Bacillus subtilis Glutamate synthase [NADPH] large chain (gltA)

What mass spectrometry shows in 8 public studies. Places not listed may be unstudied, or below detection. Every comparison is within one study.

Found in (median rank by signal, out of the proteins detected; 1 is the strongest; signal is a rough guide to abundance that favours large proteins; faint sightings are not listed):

pellicle biofilm: no. 610 of 2500 (1 study)
cultured cells: no. 690 of 1700 (5 studies, 23 to 700)

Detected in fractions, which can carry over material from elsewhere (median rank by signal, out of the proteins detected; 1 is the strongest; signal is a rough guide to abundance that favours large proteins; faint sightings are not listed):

cultured cells, cytosol: no. 170 of 1100 (1 study)

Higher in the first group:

3% ethanol (60 min) vs untreated — Bacillus subtilis PY79 wild-type cells — 5.6-fold (n=3)
3% ethanol (60 min) vs untreated, in stressosome deletion strain — Bacillus subtilis PY79 cells with clean deletion of rsbRA-rsbS and all other stressosome components — 2.7-fold (n=3)
rsbRA and rsbS stop codons with other stressosome component deletions vs wild type, untreated — Bacillus subtilis PY79 cells with stop codons in rsbRA and rsbS and deletion of other stressosome components vs Bacillus subtilis PY79 wild-type cells — 3.1-fold (n=3)
transition phase vs late exponential phase, wild type — Bacillus subtilis 168 cells grown in LB — 2.4-fold (n=4)
20 h vs 8 h of biofilm growth — pellicle biofilm of Bacillus subtilis NCIB 3610 — 2.3-fold (n=3)

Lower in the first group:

subtilin-induced IsaA production (2 h) vs non-induced — cytosolic fraction of Bacillus subtilis 168 carrying pRAG3::isaA grown in LB medium — quantified only in non-induced (n=3)
subtilin-induced IsaA production (2 h) vs non-induced — crude membrane fraction of Bacillus subtilis 168 carrying pRAG3::isaA grown in LB medium — quantified only in non-induced (n=3)
1 mM diamide for 1 h vs untreated control — cytosolic proteins of Bacillus subtilis 168 trp+ grown in Belitsky minimal medium — 1.7-fold (n=3)
ymcA deletion vs wild type, 60 min after shift to 54 °C — Bacillus subtilis cultures grown in LB medium at 37 °C — 2.6-fold (n=3)